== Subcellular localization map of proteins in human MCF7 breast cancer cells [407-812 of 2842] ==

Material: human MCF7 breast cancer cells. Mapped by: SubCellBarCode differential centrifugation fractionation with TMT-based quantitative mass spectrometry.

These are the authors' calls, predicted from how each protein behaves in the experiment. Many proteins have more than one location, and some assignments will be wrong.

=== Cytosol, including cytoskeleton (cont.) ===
gene	protein	note
BDH2	Dehydrogenase/reductase SDR family member 6	
BICD1	Protein bicaudal D homolog 1	annotated in UniProt as Golgi
BIN3	Bridging integrator 3	
BIRC6	Dual E2 ubiquitin-conjugating enzyme/E3 ubiquitin-protein ligase BIRC6	
BLVRB	Flavin reductase (NADPH)	
BTF3	Transcription factor BTF3	
BTF3L4	Transcription factor BTF3 homolog 4	
BZW2	eIF5-mimic protein 1	
C14orf119	Uncharacterized protein C14orf119	annotated in UniProt as mitochondrion
C1orf122	Uncharacterized protein C1orf122	
C7orf25	UPF0415 protein C7orf25	
CAMK1	Calcium/calmodulin-dependent protein kinase type 1	
CAMK2D	Calcium/calmodulin-dependent protein kinase type II subunit delta	annotated in UniProt as cell membrane and sarcolemma
CAMKMT	Calmodulin-lysine N-methyltransferase	
CAP1	Adenylyl cyclase-associated protein 1	annotated in UniProt as cell membrane
CAP2	Adenylyl cyclase-associated protein 2	annotated in UniProt as cell membrane
CAPN1	Calpain-1 catalytic subunit	
CAPN7	Calpain-7	annotated in UniProt as nucleus
CASKIN2	Caskin-2	
CASP7	Caspase-7	
CAST	Calpastatin	
CBL	E3 ubiquitin-protein ligase CBL	
CBS	Cystathionine beta-synthase	
CCDC6	Coiled-coil domain-containing protein 6	
CCNB1	G2/mitotic-specific cyclin-B1	
CCT2	T-complex protein 1 subunit beta	
CCT3	T-complex protein 1 subunit gamma	
CCT4	T-complex protein 1 subunit delta	
CCT5	T-complex protein 1 subunit epsilon	
CCT6A	T-complex protein 1 subunit zeta	
CCT8	T-complex protein 1 subunit theta	
CDC20	Cell division cycle protein 20 homolog	
CDC37	Hsp90 co-chaperone Cdc37	
CDC37L1	Hsp90 co-chaperone Cdc37-like 1	
CEP170B	Centrosomal protein of 170 kDa protein B	
CEP41	Centrosomal protein of 41 kDa	
CHKA	Choline kinase alpha	
CHM	Rab proteins geranylgeranyltransferase component A 1	
CHMP1A	Charged multivesicular body protein 1a	
CHMP3	Charged multivesicular body protein 3	
CHUK	Inhibitor of nuclear factor kappa-B kinase subunit alpha	
CIAPIN1	Anamorsin	
CLASP2	CLIP-associating protein 2	
CLNS1A	Methylosome subunit pICln	
CLTA	Clathrin light chain A	
CLTB	Clathrin light chain B	
CLTC	Clathrin heavy chain 1	
CMPK1	UMP-CMP kinase	
CNOT4	CCR4-NOT transcription complex subunit 4	
COPG1	Coatomer subunit gamma-1	
CORO1A	Coronin-1A	
CORO1B	Coronin-1B	
COTL1	Coactosin-like protein	
CPPED1	Serine/threonine-protein phosphatase CPPED1	
CRLF3	Cytokine receptor-like factor 3	
CRTC1	CREB-regulated transcription coactivator 1	
CRTC2	CREB-regulated transcription coactivator 2	
CSK	Tyrosine-protein kinase CSK	
CSRP2	Cysteine and glycine-rich protein 2	annotated in UniProt as nucleus
CSTB	Cystatin-B	
CTIF	CBP80/20-dependent translation initiation factor	
CTU2	Cytoplasmic tRNA 2-thiolation protein 2	
CUEDC2	CUE domain-containing protein 2	
CUL7	Cullin-7	
CUL9	Cullin-9	
DAP	Death-associated protein 1	
DBI	Acyl-CoA-binding protein	annotated in UniProt as endoplasmic reticulum and Golgi
DBNL	Drebrin-like protein	
DCAF16	DDB1- and CUL4-associated factor 16	annotated in UniProt as nucleus
DCLK1	Serine/threonine-protein kinase DCLK1	
DDAH1	N(G),N(G)-dimethylarginine dimethylaminohydrolase 1	
DDHD1	Phospholipase DDHD1	
DDHD2	Triacylglycerol hydrolase DDHD2	
DEF8	Differentially expressed in FDCP 8 homolog	
DERA	Deoxyribose-phosphate aldolase	
DFFA	DNA fragmentation factor subunit alpha	
DGKZ	Diacylglycerol kinase zeta	
DIAPH1	Protein diaphanous homolog 1	
DIAPH2	Protein diaphanous homolog 2	
DLGAP4	Disks large-associated protein 4	annotated in UniProt as membrane
DMXL1	DmX-like protein 1	
DMXL2	DmX-like protein 2	
DNA2	DNA replication ATP-dependent helicase/nuclease DNA2	annotated in UniProt as nucleus and mitochondrion
DNAJB1	DnaJ homolog subfamily B member 1	
DNAJC2	DnaJ homolog subfamily C member 2	
DNAJC21	DnaJ homolog subfamily C member 21	
DNAL1	Dynein axonemal light chain 1	
DNM1	Dynamin-1	
DNM2	Dynamin-2	
DNMBP	Dynamin-binding protein	
DOCK1	Dedicator of cytokinesis protein 1	
DOHH	Deoxyhypusine hydroxylase	
DPH6	Diphthine--ammonia ligase	
DPH7	Diphthine methyltransferase	
DTD1	D-aminoacyl-tRNA deacylase 1	
DTYMK	Thymidylate kinase	
DYNC1H1	Cytoplasmic dynein 1 heavy chain 1	
DYNC1LI1	Cytoplasmic dynein 1 light intermediate chain 1	
DYNLT3	Dynein light chain Tctex-type 3	
EEF1A1	Elongation factor 1-alpha 1	
EEF1B2	Elongation factor 1-beta	
EEF2	Elongation factor 2	
EEF2K	Eukaryotic elongation factor 2 kinase	
EFHD2	EF-hand domain-containing protein D2	annotated in UniProt as membrane raft
EGLN1	Egl nine homolog 1	
EIF2A	Eukaryotic translation initiation factor 2A	
EIF2B1	Translation initiation factor eIF2B subunit alpha	
EIF2B2	Translation initiation factor eIF2B subunit beta	
EIF3I	Eukaryotic translation initiation factor 3 subunit I	
EIF4A2	Eukaryotic initiation factor 4A-II	
EIF4B	Eukaryotic translation initiation factor 4B	
EIF4H	Eukaryotic translation initiation factor 4H	
EIF5	Eukaryotic translation initiation factor 5	
ELAC1	Zinc phosphodiesterase ELAC protein 1	
ELMO2	Engulfment and cell motility protein 2	
ELP4	Elongator complex protein 4	
FAH	Fumarylacetoacetase	
FBLIM1	Filamin-binding LIM protein 1	
FBXL15	F-box/LRR-repeat protein 15	
FBXL16	F-box/LRR-repeat protein 16	
FBXO42	F-box only protein 42	
FBXO9	F-box only protein 9	
FBXW2	F-box/WD repeat-containing protein 2	
FBXW8	F-box/WD repeat-containing protein 8	
FCHSD2	F-BAR and double SH3 domains protein 2	
FDPS	Farnesyl pyrophosphate synthase	
FHIT	Bis(5'-adenosyl)-triphosphatase	
FKBP1A	Peptidyl-prolyl cis-trans isomerase FKBP1A	
FKBP3	Peptidyl-prolyl cis-trans isomerase FKBP3	annotated in UniProt as nucleus
FKBP4	Peptidyl-prolyl cis-trans isomerase FKBP4	
FLNA	Filamin-A	
FLNB	Filamin-B	
FOCAD	Focadhesin	
FRYL	Protein furry homolog-like	
FTSJ1	tRNA (cytidine(32)/guanosine(34)-2'-O)-methyltransferase	
G6PD	Glucose-6-phosphate 1-dehydrogenase	
GALK1	Galactokinase	
GAPVD1	GTPase-activating protein and VPS9 domain-containing protein 1	annotated in UniProt as membrane and endosome
GART	Trifunctional purine biosynthetic protein adenosine-3	
GBE1	1,4-alpha-glucan-branching enzyme	
GDI1	Rab GDP dissociation inhibitor alpha	
GDI2	Rab GDP dissociation inhibitor beta	
GFPT1	Glutamine--fructose-6-phosphate aminotransferase [isomerizing] 1	
GGA1	ADP-ribosylation factor-binding protein GGA1	annotated in UniProt as Golgi and endosome membrane
GGA2	ADP-ribosylation factor-binding protein GGA2	annotated in UniProt as Golgi and endosome membrane
GGACT	Gamma-glutamylaminecyclotransferase	
GGCT	Gamma-glutamylcyclotransferase	
GIGYF1	GRB10-interacting GYF protein 1	
GIPC3	PDZ domain-containing protein GIPC3	
GIT2	ARF GTPase-activating protein GIT2	
GLCCI1	Glucocorticoid-induced transcript 1 protein	
GLMN	Glomulin	
GLO1	Lactoylglutathione lyase	
GLOD4	Glyoxalase domain-containing protein 4	annotated in UniProt as mitochondrion
GLRX3	Glutaredoxin-3	
GOT1	Aspartate aminotransferase, cytoplasmic	
GPATCH2	G patch domain-containing protein 2	annotated in UniProt as nucleus and nucleolus
GPCPD1	Glycerophosphocholine phosphodiesterase GPCPD1	
GPN1	GPN-loop GTPase 1	
GPRASP2	G-protein coupled receptor-associated sorting protein 2	
GRB2	Growth factor receptor-bound protein 2	
GRIPAP1	GRIP1-associated protein 1	annotated in UniProt as early endosome membrane and recycling endosome membrane
GSTZ1	Maleylacetoacetate isomerase	
GYG2	Glycogenin-2	
HEATR5A	HEAT repeat-containing protein 5A	
HECTD3	E3 ubiquitin-protein ligase HECTD3	
HERC1	Probable E3 ubiquitin-protein ligase HERC1	
HERC4	Probable E3 ubiquitin-protein ligase HERC4	
HINT1	Adenosine 5'-monophosphoramidase HINT1	
HNMT	Histamine N-methyltransferase	
HPS3	BLOC-2 complex member HPS3	
HPS5	BLOC-2 complex member HPS5	
HPS6	BLOC-2 complex member HPS6	
HS1BP3	HCLS1-binding protein 3	
HSP90AA1	Heat shock protein HSP 90-alpha	
HSPA14	Heat shock 70 kDa protein 14	
HSPA4	Heat shock 70 kDa protein 4	
HSPA4L	Heat shock 70 kDa protein 4L	
HSPB1	Heat shock protein beta-1	
HSPH1	Heat shock protein 105 kDa	
IAH1	Isoamyl acetate-hydrolyzing esterase 1 homolog	
IFIH1	Interferon-induced helicase C domain-containing protein 1	
IFT140	Intraflagellar transport protein 140 homolog	
IKBKG	NF-kappa-B essential modulator	
INPP5F	Phosphatidylinositide phosphatase SAC2	annotated in UniProt as membrane and clathrin-coated pit
INPPL1	Phosphatidylinositol 3,4,5-trisphosphate 5-phosphatase 2	
IPO4	Importin-4	
IPO9	Importin-9	
IRAK4	Interleukin-1 receptor-associated kinase 4	
IRF3	Interferon regulatory factor 3	
JMY	Junction-mediating and -regulatory protein	
KATNB1	Katanin p80 WD40 repeat-containing subunit B1	
KBTBD8	Kelch repeat and BTB domain-containing protein 8	
KCMF1	E3 ubiquitin-protein ligase KCMF1	
KCTD3	BTB/POZ domain-containing protein KCTD3	annotated in UniProt as cell membrane
KIAA0930	Uncharacterized protein KIAA0930	
KIF11	Kinesin-like protein KIF11	
KIF13A	Kinesin-like protein KIF13A	
KIF13B	Kinesin-like protein KIF13B	
KIF5C	Kinesin heavy chain isoform 5C	
KIFAP3	Kinesin-associated protein 3	
KLC2	Kinesin light chain 2	
KLHL26	Kelch-like protein 26	
KLHL9	Kelch-like protein 9	
KPNA3	Importin subunit alpha-4	
KSR1	Kinase suppressor of Ras 1	
LAP3	Cytosol aminopeptidase	
LNX2	Ligand of Numb protein X 2	
LPIN1	Phosphatidate phosphatase LPIN1	
LPIN2	Phosphatidate phosphatase LPIN2	
LPIN3	Phosphatidate phosphatase LPIN3	annotated in UniProt as nucleus
LRRC40	Leucine-rich repeat-containing protein 40	
LRRC47	Leucine-rich repeat-containing protein 47	
LSM1	U6 snRNA-associated Sm-like protein LSm1	
LYPLA1	Acyl-protein thioesterase 1	
LYPLA2	Acyl-protein thioesterase 2	
LYPLAL1	Lysophospholipase-like protein 1	
LZTFL1	Leucine zipper transcription factor-like protein 1	
MALT1	Mucosa-associated lymphoid tissue lymphoma translocation protein 1	
MAP1B	Microtubule-associated protein 1B	
MAP2K1	Dual specificity mitogen-activated protein kinase kinase 1	
MAP2K4	Dual specificity mitogen-activated protein kinase kinase 4	
MAP2K5	Dual specificity mitogen-activated protein kinase kinase 5	
MAP2K6	Dual specificity mitogen-activated protein kinase kinase 6	
MAP3K4	Mitogen-activated protein kinase kinase kinase 4	
MAP3K5	Mitogen-activated protein kinase kinase kinase 5	
MAP3K7	Mitogen-activated protein kinase kinase kinase 7	
MAP4	Microtubule-associated protein 4	
MAPK12	Mitogen-activated protein kinase 12	
MAST2	Microtubule-associated serine/threonine-protein kinase 2	
MAT2A	S-adenosylmethionine synthase isoform type-2	
MAT2B	Methionine adenosyltransferase 2 subunit beta	
MB	Myoglobin	
ME1	NADP-dependent malic enzyme	
MEMO1	Protein MEMO1	
METTL21A	Protein N-lysine methyltransferase METTL21A	
METTL2B	tRNA N(3)-cytidine methyltransferase METTL2B	
MEX3D	RNA-binding protein MEX3D	
MICAL1	[F-actin]-monooxygenase MICAL1	
MRI1	Methylthioribose-1-phosphate isomerase	
MSTO1	Protein misato homolog 1	
MTM1	Myotubularin	
MTMR14	Phosphatidylinositol-3,5-bisphosphate 3-phosphatase MTMR14	
MTMR3	Phosphatidylinositol-3,5-bisphosphate 3-phosphatase MTMR3	
MTMR6	Phosphatidylinositol-3,5-bisphosphate 3-phosphatase MTMR6	
MTMR9	Myotubularin-related protein 9	
MTPN	Myotrophin	
MVD	Diphosphomevalonate decarboxylase	
MYD88	Myeloid differentiation primary response protein MyD88	
MYH10	Myosin-10	annotated in UniProt as cell projection and lamellipodium
MYL6	Myosin light polypeptide 6	
MZT2B	Mitotic-spindle organizing protein 2B	
NAA10	N-alpha-acetyltransferase 10	
NACA	Nascent polypeptide-associated complex subunit alpha	
NADSYN1	Glutamine-dependent NAD(+) synthetase	
NAE1	NEDD8-activating enzyme E1 regulatory subunit	annotated in UniProt as cell membrane
NAMPT	Nicotinamide phosphoribosyltransferase	
NANS	N-acetylneuraminate-9-phosphate synthase	
NBEA	Neurobeachin	
NCKIPSD	NCK-interacting protein with SH3 domain	annotated in UniProt as nucleus
NCOA7	Nuclear receptor coactivator 7	annotated in UniProt as nucleus
NEK1	Serine/threonine-protein kinase Nek1	
NEK3	Serine/threonine-protein kinase Nek3	
NEK4	Serine/threonine-protein kinase Nek4	
NFKB1	Nuclear factor NF-kappa-B p105 subunit	
NFKB2	Nuclear factor NF-kappa-B p100 subunit	
NKIRAS1	NF-kappa-B inhibitor-interacting Ras-like protein 1	
NME1	Nucleoside diphosphate kinase A	
NRBP1	Nuclear receptor-binding protein	
NRBP2	Nuclear receptor-binding protein 2	
NSFL1C	NSFL1 cofactor p47	
NSMAF	Protein FAN	
NT5C2	Cytosolic purine 5'-nucleotidase	
NTAN1	Protein N-terminal asparagine amidohydrolase	
NUDT1	Oxidized purine nucleoside triphosphate hydrolase	
NUDT15	Nucleotide triphosphate diphosphatase NUDT15	
NUTF2	Nuclear transport factor 2	
OGFR	Opioid growth factor receptor	
OLA1	Obg-like ATPase 1	
OSBP	Oxysterol-binding protein 1	
OSBPL2	Oxysterol-binding protein-related protein 2	
OXR1	Oxidation resistance protein 1	annotated in UniProt as mitochondrion
OXSR1	Serine/threonine-protein kinase OSR1	
PACS2	Phosphofurin acidic cluster sorting protein 2	annotated in UniProt as endoplasmic reticulum and mitochondrion
PAFAH1B2	Platelet-activating factor acetylhydrolase IB subunit alpha2	
PAICS	Bifunctional phosphoribosylaminoimidazole carboxylase/phosphoribosylaminoimidazole succinocarboxamide synthetase	
PAIP2	Polyadenylate-binding protein-interacting protein 2	
PAIP2B	Polyadenylate-binding protein-interacting protein 2B	
PAPSS2	Bifunctional 3'-phosphoadenosine 5'-phosphosulfate synthase 2	
PARD6B	Partitioning defective 6 homolog beta	
PARVB	Beta-parvin	
PBDC1	Protein PBDC1	
PCTP	Phosphatidylcholine transfer protein	
PDAP1	28 kDa heat- and acid-stable phosphoprotein	
PDCD10	Programmed cell death protein 10	
PDCL	Phosducin-like protein	annotated in UniProt as cell projection and cilium
PDE4DIP	Myomegalin	
PDE5A	cGMP-specific 3',5'-cyclic phosphodiesterase	
PDLIM1	PDZ and LIM domain protein 1	
PDPK1	3-phosphoinositide-dependent protein kinase 1	
PDXK	Pyridoxal kinase	
PFAS	Phosphoribosylformylglycinamidine synthase	
PFDN1	Prefoldin subunit 1	
PFDN2	Prefoldin subunit 2	
PGD	6-phosphogluconate dehydrogenase, decarboxylating	
PGM2	Phosphopentomutase	
PHGDH	D-3-phosphoglycerate dehydrogenase	
PHKA2	Phosphorylase b kinase regulatory subunit alpha, liver isoform	annotated in UniProt as cell membrane
PHKB	Phosphorylase b kinase regulatory subunit beta	annotated in UniProt as cell membrane
PHKG2	Phosphorylase b kinase gamma catalytic chain, liver/testis isoform	
PI4KB	Phosphatidylinositol 4-kinase beta	
PICK1	PRKCA-binding protein	
PIK3R1	Phosphatidylinositol 3-kinase regulatory subunit alpha	
PIN1	Peptidyl-prolyl cis-trans isomerase NIMA-interacting 1	
PITPNB	Phosphatidylinositol transfer protein beta isoform	annotated in UniProt as Golgi and endoplasmic reticulum
PKM	Pyruvate kinase PKM	
PKN2	Serine/threonine-protein kinase N2	
PLCG2	1-phosphatidylinositol 4,5-bisphosphate phosphodiesterase gamma-2	annotated in UniProt as membrane raft
PLEKHG2	Pleckstrin homology domain-containing family G member 2	
PLEKHG4	Puratrophin-1	
PLIN3	Perilipin-3	
PMVK	Phosphomevalonate kinase	
PNPO	Pyridoxine-5'-phosphate oxidase	
POLR2M	DNA-directed RNA polymerase II subunit GRINL1A, isoforms 4/5	
PPAT	Amidophosphoribosyltransferase	
PPM1A	Protein phosphatase 1A	
PPME1	Protein phosphatase methylesterase 1	
PPP1R14B	Protein phosphatase 1 regulatory subunit 14B	
PPP2R2D	Serine/threonine-protein phosphatase 2A 55 kDa regulatory subunit B delta isoform	
PPP2R5A	Serine/threonine-protein phosphatase 2A 56 kDa regulatory subunit alpha isoform	
PPP2R5D	Serine/threonine-protein phosphatase 2A 56 kDa regulatory subunit delta isoform	
PPP2R5E	Serine/threonine-protein phosphatase 2A 56 kDa regulatory subunit epsilon isoform	
PPP3CB	Serine/threonine-protein phosphatase 2B catalytic subunit beta isoform	
PPP4R1	Serine/threonine-protein phosphatase 4 regulatory subunit 1	
PRDX6	Peroxiredoxin-6	
PREX1	Phosphatidylinositol 3,4,5-trisphosphate-dependent Rac exchanger 1 protein	
PRKAA1	5'-AMP-activated protein kinase catalytic subunit alpha-1	
PRKAG1	5'-AMP-activated protein kinase subunit gamma-1	
PRKCI	Protein kinase C iota type	
PRKD1	Serine/threonine-protein kinase D1	
PRKD2	Serine/threonine-protein kinase D2	
PSMA3	Proteasome subunit alpha type-3	
PSMA4	Proteasome subunit alpha type-4	
PSMA6	Proteasome subunit alpha type-6	
PSMB2	Proteasome subunit beta type-2	
PSMB3	Proteasome subunit beta type-3	
PSMB4	Proteasome subunit beta type-4	
PSMB5	Proteasome subunit beta type-5	
PSMB6	Proteasome subunit beta type-6	
PSMB7	Proteasome subunit beta type-7	
PSMC2	26S proteasome regulatory subunit 7	
PSMC3	26S proteasome regulatory subunit 6A	
PSMC4	26S proteasome regulatory subunit 6B	
PSMC5	26S proteasome regulatory subunit 8	
PSMD1	26S proteasome non-ATPase regulatory subunit 1	
PSMD11	26S proteasome non-ATPase regulatory subunit 11	
PSMD12	26S proteasome non-ATPase regulatory subunit 12	
PSMD13	26S proteasome non-ATPase regulatory subunit 13	
PSMD14	26S proteasome non-ATPase regulatory subunit 14	
PSMD2	26S proteasome non-ATPase regulatory subunit 2	
PSMD3	26S proteasome non-ATPase regulatory subunit 3	
PSMD7	26S proteasome non-ATPase regulatory subunit 7	
PSMD8	26S proteasome non-ATPase regulatory subunit 8	
PSME4	Proteasome activator complex subunit 4	
PSMG3	Proteasome assembly chaperone 3	
PSMG4	Proteasome assembly chaperone 4	
PTGES3	Prostaglandin E synthase 3	
PTGR2	Prostaglandin reductase 2	
PTK2B	Protein-tyrosine kinase 2-beta	
PTPN23	Tyrosine-protein phosphatase non-receptor type 23	
PXN	Paxillin	
PYROXD1	Pyridine nucleotide-disulfide oxidoreductase domain-containing protein 1	
QDPR	Dihydropteridine reductase	
R3HCC1	R3H and coiled-coil domain-containing protein 1	
RAB28	Ras-related protein Rab-28	
RAB3IL1	Guanine nucleotide exchange factor for Rab-3A	
RABGAP1	Rab GTPase-activating protein 1	
RABGAP1L	Rab GTPase-activating protein 1-like	
RABGGTA	Geranylgeranyl transferase type-2 subunit alpha	
RABGGTB	Geranylgeranyl transferase type-2 subunit beta	
RAD23A	UV excision repair protein RAD23 homolog A	annotated in UniProt as nucleus
RAD23B	UV excision repair protein RAD23 homolog B	
RAF1	RAF proto-oncogene serine/threonine-protein kinase	
RALGPS2	Ras-specific guanine nucleotide-releasing factor RalGPS2	
RANBP1	Ran-specific GTPase-activating protein	
RAP1GDS1	Rap1 GTPase-GDP dissociation stimulator 1	
RAPH1	Ras-associated and pleckstrin homology domains-containing protein 1	
RASA1	Ras GTPase-activating protein 1	
RCHY1	RING finger and CHY zinc finger domain-containing protein 1	
RHEB	GTP-binding protein Rheb	
RICTOR	Rapamycin-insensitive companion of mTOR	annotated in UniProt as cell membrane and endoplasmic reticulum
RIOK2	Serine/threonine-protein kinase RIO2	
RIPK2	Receptor-interacting serine/threonine-protein kinase 2	
RNF114	E3 ubiquitin-protein ligase RNF114	
RNF141	RING finger protein 141	annotated in UniProt as membrane
RNF214	RING finger protein 214	
ROGDI	Protein rogdi homolog	
RPS6KA1	Ribosomal protein S6 kinase alpha-1	
RRM1	Ribonucleoside-diphosphate reductase large subunit	
RWDD2A	RWD domain-containing protein 2A	
S100A13	Protein S100-A13	
SASH1	SAM and SH3 domain-containing protein 1	
SASS6	Spindle assembly abnormal protein 6 homolog	
SAT2	Thialysine N-epsilon-acetyltransferase	
SBDS	Ribosome maturation protein SBDS	
SCRN1	Secernin-1	